== Proteins co-purifying with GFP-tagged TSR1 from human HCT116 colon cancer cells ==

TSR1 is a late-acting assembly factor that binds the precursor of the small (40S) ribosomal subunit before it matures in the cytoplasm. Human HCT116 colon cancer cells expressing GFP-tagged TSR1 were grown in heavy SILAC medium, and untagged cells in light medium. Proteins from both were captured with anti-GFP beads, so proteins enriched in the heavy channel are candidate partners of the tagged factor.

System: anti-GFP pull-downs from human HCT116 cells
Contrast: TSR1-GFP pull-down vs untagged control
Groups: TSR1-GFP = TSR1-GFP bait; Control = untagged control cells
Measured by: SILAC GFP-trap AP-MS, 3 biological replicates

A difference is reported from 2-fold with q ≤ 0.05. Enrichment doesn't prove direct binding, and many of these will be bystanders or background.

Of 556 proteins compared, 215 were enriched.

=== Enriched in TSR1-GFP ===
H1-4 – Histone H1.4 | 9.6-fold, 3/3 agree
KPNB1 – Importin subunit beta-1 | 9.4-fold, 3/3 agree
TSR1 – Pre-rRNA-processing protein TSR1 homolog | 9.3-fold, 3/3 agree
NUP160 – Nuclear pore complex protein Nup160 | 8.5-fold, 3/3 agree
LYAR – Cell growth-regulating nucleolar protein | 8.4-fold, 3/3 agree
YBX3 – Y-box-binding protein 3 | 7.6-fold, 2/2 agree
NUP35 – Nucleoporin NUP35 | 7.2-fold, 3/3 agree
AAAS – Aladin | 7.2-fold, 2/2 agree
KPNA1 – Importin subunit alpha-5 | 7-fold, 3/3 agree
SPATS2L – SPATS2-like protein | 7-fold, 3/3 agree
FXR1 – RNA-binding protein FXR1 | 6.9-fold, 3/3 agree
ITPRID2 – Protein ITPRID2 | 6.8-fold, 2/2 agree
RPS3A – Small ribosomal subunit protein eS1 | 6.7-fold, 3/3 agree
NUP93 – Nuclear pore complex protein Nup93 | 6.6-fold, 3/3 agree
RPL26 – Large ribosomal subunit protein uL24 | 6-fold, 3/3 agree
RPL8 – Large ribosomal subunit protein uL2 | 6-fold, 3/3 agree
EBNA1BP2 – Probable rRNA-processing protein EBP2 | 6-fold, 3/3 agree
RAE1 – mRNA export factor RAE1 | 5.9-fold, 3/3 agree
NUP50 – Nuclear pore complex protein Nup50 | 5.9-fold, 3/3 agree
DDX50 – ATP-dependent RNA helicase DDX50 | 5.8-fold, 3/3 agree
RPL19 – Large ribosomal subunit protein eL19 | 5.8-fold, 3/3 agree
FXR2 – RNA-binding protein FXR2 | 5.8-fold, 3/3 agree
LTV1 – Protein LTV1 homolog | 5.6-fold, 3/3 agree
RCL1 – RNA 3'-terminal phosphate cyclase-like protein | 5.4-fold, 2/2 agree
NUP153 – Nuclear pore complex protein Nup153 | 5.4-fold, 3/3 agree
RPL31 – Large ribosomal subunit protein eL31 | 5.4-fold, 3/3 agree
RPL10 – Large ribosomal subunit protein uL16 | 5.4-fold, 3/3 agree
SPATS2 – Spermatogenesis-associated serine-rich protein 2 | 5.2-fold, 2/2 agree
RPS15 – Small ribosomal subunit protein uS19 | 5-fold, 3/3 agree
HMGN2 – Non-histone chromosomal protein HMG-17 | 4.8-fold, 2/2 agree
NUP85 – Nuclear pore complex protein Nup85 | 4.8-fold, 3/3 agree
YBX1 – Y-box-binding protein 1 | 4.8-fold, 3/3 agree
RPL3 – Large ribosomal subunit protein uL3 | 4.7-fold, 3/3 agree
TRA2A – Transformer-2 protein homolog alpha | 4.7-fold, 2/2 agree
POLR1G – DNA-directed RNA polymerase I subunit RPA34 | 4.7-fold, 3/3 agree
NKRF – NF-kappa-B-repressing factor | 4.7-fold, 2/2 agree
CHD4 – Chromodomain-helicase-DNA-binding protein 4 | 4.7-fold, 2/2 agree
NUP88 – Nuclear pore complex protein Nup88 | 4.6-fold, 3/3 agree
HNRNPA3 – Heterogeneous nuclear ribonucleoprotein A3 | 4.6-fold, 3/3 agree
BYSL – Bystin | 4.5-fold, 3/3 agree
TMEM214 – Transmembrane protein 214 | 4.5-fold, 3/3 agree
G3BP2 – Ras GTPase-activating protein-binding protein 2 | 4.5-fold, 3/3 agree
DDX31 – ATP-dependent DNA helicase DDX31 | 4.4-fold, 3/3 agree
NOP53 – Ribosome biogenesis protein NOP53 | 4.3-fold, 3/3 agree
RPL27A – Large ribosomal subunit protein uL15 | 4.3-fold, 2/2 agree
RANGAP1 – Ran GTPase-activating protein 1 | 4.3-fold, 3/3 agree
CCDC86 – Coiled-coil domain-containing protein 86 | 4.2-fold, 3/3 agree
NOC4L – Nucleolar complex protein 4 homolog | 4.2-fold, 2/2 agree
CAPRIN1 – Caprin-1 | 4.2-fold, 3/3 agree
SRP68 – Signal recognition particle subunit SRP68 | 4.2-fold, 3/3 agree
RPLP0 – Large ribosomal subunit protein uL10 | 4.1-fold, 3/3 agree
SF3B2 – Splicing factor 3B subunit 2 | 4.1-fold, 3/3 agree
DDX54 – ATP-dependent RNA helicase DDX54 | 4.1-fold, 2/2 agree
RPL13 – Large ribosomal subunit protein eL13 | 4-fold, 3/3 agree
BCLAF1 – Bcl-2-associated transcription factor 1 | 4-fold, 3/3 agree
RBM28 – RNA-binding protein 28 | 4-fold, 3/3 agree
RPL28 – Large ribosomal subunit protein eL28 | 4-fold, 3/3 agree
NPM1 – Nucleophosmin | 4-fold, 3/3 agree
RPL4 – Large ribosomal subunit protein uL4 | 4-fold, 3/3 agree
RSF1 – Remodeling and spacing factor 1 | 4-fold, 2/2 agree
RPL30 – Large ribosomal subunit protein eL30 | 4-fold, 3/3 agree
SRSF10/SRSF12 – Serine/arginine-rich splicing factor 10 | 4-fold, 2/2 agree
RPS24 – Small ribosomal subunit protein eS24 | 4-fold, 3/3 agree
TOP2B – DNA topoisomerase 2-beta | 3.9-fold, 2/2 agree
SSB – Lupus La protein | 3.9-fold, 3/3 agree
DDX52 – Probable ATP-dependent RNA helicase DDX52 | 3.9-fold, 2/2 agree
RRP1B – Ribosomal RNA processing protein 1 homolog B | 3.8-fold, 3/3 agree
GRSF1 – G-rich sequence factor 1 | 3.8-fold, 3/3 agree
GATAD2A – Transcriptional repressor p66-alpha | 3.8-fold, 2/2 agree
SF3A3 – Splicing factor 3A subunit 3 | 3.8-fold, 2/2 agree
NUP214 – Nuclear pore complex protein Nup214 | 3.8-fold, 3/3 agree
NXF1 – Nuclear RNA export factor 1 | 3.8-fold, 3/3 agree
RPL35 – Large ribosomal subunit protein uL29 | 3.8-fold, 3/3 agree
RPL10A – Large ribosomal subunit protein uL1 | 3.8-fold, 3/3 agree
NUP54 – Nucleoporin p54 | 3.8-fold, 2/2 agree
RPL35A – Large ribosomal subunit protein eL33 | 3.7-fold, 3/3 agree
GPATCH4 – G patch domain-containing protein 4 | 3.7-fold, 2/2 agree
TRA2B – Transformer-2 protein homolog beta | 3.7-fold, 2/2 agree
RPS23 – Small ribosomal subunit protein uS12 | 3.7-fold, 3/3 agree
RBM12B – RNA-binding protein 12B | 3.7-fold, 2/2 agree
RBM34 – RNA-binding protein 34 | 3.7-fold, 2/2 agree
AATF – Protein AATF | 3.7-fold, 2/2 agree
NOC3L – Nucleolar complex protein 3 homolog | 3.6-fold, 2/2 agree
RPL7 – Large ribosomal subunit protein uL30 | 3.6-fold, 3/3 agree
WDR46 – WD repeat-containing protein 46 | 3.6-fold, 2/2 agree
DDX56 – Probable ATP-dependent RNA helicase DDX56 | 3.6-fold, 2/2 agree
H1-2/H1-3 – Histone H1.2 | 3.5-fold, 3/3 agree
NUP210 – Nuclear pore membrane glycoprotein 210 | 3.5-fold, 3/3 agree
PRPF19 – Pre-mRNA-processing factor 19 | 3.5-fold, 3/3 agree
RPS6 – Small ribosomal subunit protein eS6 | 3.5-fold, 3/3 agree
RPS13 – Small ribosomal subunit protein uS15 | 3.5-fold, 3/3 agree
RANBP2 – E3 SUMO-protein ligase RanBP2 | 3.5-fold, 3/3 agree
NUP155 – Nuclear pore complex protein Nup155 | 3.5-fold, 3/3 agree
POLR1E – DNA-directed RNA polymerase I subunit RPA49 | 3.5-fold, 3/3 agree
GTPBP4 – GTP-binding protein 4 | 3.4-fold, 3/3 agree
RPL11 – Large ribosomal subunit protein uL5 | 3.4-fold, 3/3 agree
ZC3HAV1 – Zinc finger CCCH-type antiviral protein 1 | 3.4-fold, 2/2 agree
NUP107 – Nuclear pore complex protein Nup107 | 3.4-fold, 3/3 agree
SRSF1 – Serine/arginine-rich splicing factor 1 | 3.4-fold, 2/2 agree
MTA1/MTA3 – Metastasis-associated protein MTA1 | 3.3-fold, 2/2 agree
XRN2 – 5'-3' exoribonuclease 2 | 3.3-fold, 3/3 agree
RRS1 – Ribosome biogenesis regulatory protein homolog | 3.3-fold, 2/2 agree
RPS5 – Small ribosomal subunit protein uS7 | 3.3-fold, 3/3 agree
RPLP2 – Large ribosomal subunit protein P2 | 3.3-fold, 2/2 agree
AP2M1 – AP-2 complex subunit mu | 3.3-fold, 2/2 agree
IGF2BP3 – Insulin-like growth factor 2 mRNA-binding protein 3 | 3.3-fold, 3/3 agree
SF3A1 – Splicing factor 3A subunit 1 | 3.2-fold, 2/2 agree
SRP72 – Signal recognition particle subunit SRP72 | 3.2-fold, 2/2 agree
RPS26/RPS26P11 – Small ribosomal subunit protein eS26 | 3.1-fold, 3/3 agree
RPL18 – Large ribosomal subunit protein eL18 | 3.1-fold, 3/3 agree
RRP12 – RRP12-like protein | 3.1-fold, 3/3 agree
RPL27 – Large ribosomal subunit protein eL27 | 3.1-fold, 3/3 agree
RPS14 – Small ribosomal subunit protein uS11 | 3.1-fold, 3/3 agree
TMEM209 – Transmembrane protein 209 | 3.1-fold, 2/2 agree
DDX41 – Probable ATP-dependent RNA helicase DDX41 | 3.1-fold, 2/2 agree
IGF2BP2 – Insulin-like growth factor 2 mRNA-binding protein 2 | 3-fold, 3/3 agree
RPS11 – Small ribosomal subunit protein uS17 | 3-fold, 3/3 agree
DIMT1 – Dimethyladenosine transferase | 3-fold, 2/2 agree
PABPC1 – Polyadenylate-binding protein 1 | 3-fold, 3/3 agree
RPS8 – Small ribosomal subunit protein eS8 | 3-fold, 3/3 agree
SUMO1 – Small ubiquitin-related modifier 1 | 3-fold, 3/3 agree
RPL37A – Large ribosomal subunit protein eL43 | 3-fold, 3/3 agree
STAU1 – Double-stranded RNA-binding protein Staufen homolog 1 | 3-fold, 3/3 agree
SPOUT1 – 28S rRNA (uridine-N(3))-methyltransferase | 3-fold, 2/2 agree
SAP18 – Histone deacetylase complex subunit SAP18 | 3-fold, 2/2 agree
NUP98 – Nuclear pore complex protein Nup98-Nup96 | 2.9-fold, 3/3 agree
RPS12 – Small ribosomal subunit protein eS12 | 2.9-fold, 3/3 agree
DDX18 – ATP-dependent RNA helicase DDX18 | 2.9-fold, 3/3 agree
NUFIP2 – FMR1-interacting protein NUFIP2 | 2.9-fold, 3/3 agree
PABPC4 – Polyadenylate-binding protein 4 | 2.9-fold, 3/3 agree
RGPD3 – RanBP2-like and GRIP domain-containing protein 3 | 2.9-fold, 2/2 agree
UTP18 – U3 small nucleolar RNA-associated protein 18 homolog | 2.9-fold, 3/3 agree
HDAC1/HDAC2 – Histone deacetylase 1 | 2.9-fold, 2/2 agree
RPL23A – Large ribosomal subunit protein uL23 | 2.8-fold, 3/3 agree
PGAM5 – Serine/threonine-protein phosphatase PGAM5, mitochondrial | 2.8-fold, 3/3 agree
SRSF6 – Serine/arginine-rich splicing factor 6 | 2.8-fold, 3/3 agree
DBN1 – Drebrin | 2.8-fold, 2/2 agree
TRIP12 – E3 ubiquitin-protein ligase TRIP12 | 2.8-fold, 2/2 agree
NUP205 – Nuclear pore complex protein Nup205 | 2.8-fold, 3/3 agree
RPL34 – Large ribosomal subunit protein eL34 | 2.8-fold, 3/3 agree
NOP2 – 28S rRNA (cytosine(4447)-C(5))-methyltransferase | 2.8-fold, 3/3 agree
RSL1D1 – Ribosomal L1 domain-containing protein 1 | 2.8-fold, 3/3 agree
RPL18A – Large ribosomal subunit protein eL20 | 2.8-fold, 3/3 agree
NUP133 – Nuclear pore complex protein Nup133 | 2.7-fold, 3/3 agree
RPL24 – Large ribosomal subunit protein eL24 | 2.7-fold, 3/3 agree
RCC1 – Regulator of chromosome condensation | 2.7-fold, 3/3 agree
PES1 – Pescadillo homolog | 2.7-fold, 3/3 agree
DNTTIP2 – Deoxynucleotidyltransferase terminal-interacting protein 2 | 2.7-fold, 2/2 agree
SSRP1 – FACT complex subunit SSRP1 | 2.7-fold, 2/2 agree
NOL10 – Nucleolar protein 10 | 2.7-fold, 2/2 agree
EXOSC10 – Exosome complex component 10 | 2.7-fold, 2/2 agree
HNRNPUL1 – Heterogeneous nuclear ribonucleoprotein U-like protein 1 | 2.7-fold, 3/3 agree
RRP1 – Ribosomal RNA processing protein 1 homolog A | 2.7-fold, 3/3 agree
ACIN1 – Apoptotic chromatin condensation inducer in the nucleus | 2.7-fold, 2/2 agree
DDX21 – Nucleolar RNA helicase 2 | 2.7-fold, 3/3 agree
SRSF9 – Serine/arginine-rich splicing factor 9 | 2.6-fold, 2/2 agree
PSIP1 – PC4 and SFRS1-interacting protein | 2.6-fold, 2/2 agree
DDX6 – Probable ATP-dependent RNA helicase DDX6 | 2.6-fold, 2/2 agree
RPS9 – Small ribosomal subunit protein uS4 | 2.6-fold, 3/3 agree
DDX24 – ATP-dependent RNA helicase DDX24 | 2.6-fold, 3/3 agree
RPF1 – Ribosome production factor 1 | 2.6-fold, 2/2 agree
HNRNPU – Heterogeneous nuclear ribonucleoprotein U | 2.6-fold, 3/3 agree
RPL36A – Large ribosomal subunit protein eL42 | 2.6-fold, 2/2 agree
HNRNPR – Heterogeneous nuclear ribonucleoprotein R | 2.6-fold, 3/3 agree
WDR75 – WD repeat-containing protein 75 | 2.6-fold, 2/2 agree
SAFB – Scaffold attachment factor B1 | 2.5-fold, 3/3 agree
NOL11 – Nucleolar protein 11 | 2.5-fold, 2/2 agree
HMGA1 – High mobility group protein HMG-I/HMG-Y | 2.5-fold, 3/3 agree
RPL32 – Large ribosomal subunit protein eL32 | 2.5-fold, 3/3 agree
NOLC1 – Nucleolar and coiled-body phosphoprotein 1 | 2.5-fold, 3/3 agree
RPL29 – Large ribosomal subunit protein eL29 | 2.5-fold, 3/3 agree
RRP9 – U3 small nucleolar RNA-interacting protein 2 | 2.5-fold, 3/3 agree
RPL14 – Large ribosomal subunit protein eL14 | 2.5-fold, 3/3 agree
DDX1 – ATP-dependent RNA helicase DDX1 | 2.5-fold, 2/2 agree
NIFK – MKI67 FHA domain-interacting nucleolar phosphoprotein | 2.5-fold, 2/2 agree
LMNB1 – Lamin-B1 | 2.5-fold, 3/3 agree
ERH – Enhancer of rudimentary homolog | 2.5-fold, 3/3 agree
SRSF7 – Serine/arginine-rich splicing factor 7 | 2.5-fold, 2/2 agree
RACGAP1 – Rac GTPase-activating protein 1 | 2.4-fold, 3/3 agree
FAM120A – Constitutive coactivator of PPAR-gamma-like protein 1 | 2.4-fold, 2/2 agree
RPL6 – Large ribosomal subunit protein eL6 | 2.4-fold, 3/3 agree
FBL – rRNA 2'-O-methyltransferase fibrillarin | 2.4-fold, 3/3 agree
HNRNPA1/HNRNPA1L2 – Heterogeneous nuclear ribonucleoprotein A1 | 2.4-fold, 3/3 agree
DHX15 – ATP-dependent RNA helicase DHX15 | 2.4-fold, 3/3 agree
RPF2 – Ribosome production factor 2 homolog | 2.4-fold, 2/2 agree
BOP1 – Ribosome biogenesis protein BOP1 | 2.4-fold, 3/3 agree
RPL15 – Large ribosomal subunit protein eL15 | 2.4-fold, 3/3 agree
RALY – RNA-binding protein Raly | 2.4-fold, 2/2 agree
FUBP3 – Far upstream element-binding protein 3 | 2.4-fold, 2/2 agree
DHX30 – ATP-dependent RNA helicase DHX30 | 2.4-fold, 3/3 agree
H3C15/H3-4/H3C1 – Histone H3.2 | 2.4-fold, 3/3 agree
PARP1 – Poly [ADP-ribose] polymerase 1 | 2.4-fold, 3/3 agree
HNRNPUL2 – Heterogeneous nuclear ribonucleoprotein U-like protein 2 | 2.4-fold, 2/2 agree
WDR36 – WD repeat-containing protein 36 | 2.4-fold, 3/3 agree
RGPD5 – RANBP2-like and GRIP domain-containing protein 5/6 | 2.4-fold, 3/3 agree
RBBP4 – Histone-binding protein RBBP4 | 2.4-fold, 3/3 agree
PARN – Poly(A)-specific ribonuclease PARN | 2.4-fold, 3/3 agree
HNRNPA0 – Heterogeneous nuclear ribonucleoprotein A0 | 2.4-fold, 3/3 agree
DDX27 – Probable ATP-dependent RNA helicase DDX27 | 2.4-fold, 2/2 agree
H4C1 – Histone H4 | 2.3-fold, 3/3 agree
RBMX/RBMXL1 – RNA-binding motif protein, X chromosome | 2.3-fold, 3/3 agree
BRIX1 – Ribosome biogenesis protein BRX1 homolog | 2.3-fold, 3/3 agree
HNRNPM – Heterogeneous nuclear ribonucleoprotein M | 2.2-fold, 3/3 agree
HP1BP3 – Heterochromatin protein 1-binding protein 3 | 2.2-fold, 3/3 agree
SLTM – SAFB-like transcription modulator | 2.2-fold, 3/3 agree
DDX10 – Probable ATP-dependent RNA helicase DDX10 | 2.2-fold, 3/3 agree
NCL – Nucleolin | 2.2-fold, 3/3 agree
H1-0 – Histone H1.0 | 2.1-fold, 3/3 agree
RPS4X/RPS4Y2 – Small ribosomal subunit protein eS4, X isoform | 2.1-fold, 3/3 agree
RPL7A – Large ribosomal subunit protein eL8 | 2.1-fold, 3/3 agree
ILF3 – Interleukin enhancer-binding factor 3 | 2.1-fold, 3/3 agree
UTP6 – U3 small nucleolar RNA-associated protein 6 homolog | 2.1-fold, 3/3 agree
TBL3 – Transducin beta-like protein 3 | 2.1-fold, 3/3 agree
RRBP1 – Ribosome-binding protein 1 | 2-fold, 3/3 agree
MAGEB2 – Melanoma-associated antigen B2 | 2-fold, 3/3 agree

Besides TSR1 itself, other small-subunit biogenesis factors such as LTV1 and RCL1 co-purify, together with importins and many nuclear pore proteins (NUP153, NUP160, NUP93, NUP50, NUP35, RAE1), which fits the export of small-subunit precursors through the nuclear pore. Several large-subunit ribosomal proteins are also enriched; these may come from mature ribosomes or subunit-joining intermediates rather than from the pre-40S particle alone.